Title: Zymomonas mobilis ybeY, Endoribonuclease YbeY

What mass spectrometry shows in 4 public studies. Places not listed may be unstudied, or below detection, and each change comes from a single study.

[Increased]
  minimal vs rich medium, anaerobic, growth phase, in Zymomonas mobilis ZM4 cells grown in minimal medium with glucose vs Zymomonas mobilis ZM4 cells grown in rich medium with glucose: 1.9-fold (n=3)
  25% hydrolysate vs minimal medium, in Zymomonas mobilis ZM4 cultures grown anaerobically: 1.6-fold (n=3)
  100% hydrolysate vs minimal medium, in Zymomonas mobilis ZM4 cultures grown anaerobically: 1.8-fold (n=3)

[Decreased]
  cellobiose-adapted growth vs glucose growth, in cell pellets of Zymomonas mobilis ZM4 expressing Caulobacter crescentus glycosyl hydrolase GH3: 1.8-fold (n=3)
  ammonium-limited shift to N2 fixation (2 h) vs ammonium-replete control at 2 h, in anaerobic minimal-medium cultures of Zymomonas mobilis ZM4 grown on glucose: 2.5-fold (n=2)
  6 h vs first sample during ammonium-limited shift to N2 fixation, in anaerobic minimal-medium cultures of Zymomonas mobilis ZM4 grown on glucose: 6.1-fold (n=3)
  0.15 M isobutanol vs untreated minimal medium, in Zymomonas mobilis ZM4 cultures grown anaerobically: 2-fold (n=4)